CHLRE_05g237400v5 diaminopimelate epimerase, Chlamydomonas reinhardtii

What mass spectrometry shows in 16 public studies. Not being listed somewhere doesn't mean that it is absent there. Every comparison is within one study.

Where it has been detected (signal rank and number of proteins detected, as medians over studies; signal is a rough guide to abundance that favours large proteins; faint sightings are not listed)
  cultured cells: rank 700 of 2300 (15 studies, middle half 580 to 820)

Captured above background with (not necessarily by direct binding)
  uL5c-HA pull-down vs untagged control, both after 15 min at 40 °C, in anti-HA pull-downs of plastid ribosomes (uL5c-HA) from Chlamydomonas reinhardtii CC-1690 cells vs anti-HA pull-downs from Chlamydomonas reinhardtii CC-1690 cells without HA-tagged protein: 4.2-fold (n=3)
  uL5c-HA pull-down vs untagged control, both after 180 min at 40 °C, in anti-HA pull-downs of plastid ribosomes (uL5c-HA) from Chlamydomonas reinhardtii CC-1690 cells vs anti-HA pull-downs from Chlamydomonas reinhardtii CC-1690 cells without HA-tagged protein: 16-fold (n=3)